# Streptococcus pneumoniae ftsZ, Cell division protein FtsZ [A0A0H2ZNE0]

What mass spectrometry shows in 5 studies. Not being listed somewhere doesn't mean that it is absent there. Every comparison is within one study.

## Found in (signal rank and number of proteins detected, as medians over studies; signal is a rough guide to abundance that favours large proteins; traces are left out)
  cultured cells — #48 of 1000 (3 studies, 46 to 49)

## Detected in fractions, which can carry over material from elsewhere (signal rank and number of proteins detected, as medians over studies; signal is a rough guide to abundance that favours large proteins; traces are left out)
  cultured cells, cell surface — #13 of 150 (1 study)
  cultured cells, extracellular vesicles — #150 of 660 (1 study)

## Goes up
  cultures of Streptococcus pneumoniae strain 4559; RPMI with glucose vs serum: 1.6x (n=6)
  cultures of Streptococcus pneumoniae strain 4559; RPMI with galactose vs serum: 1.5x (n=6)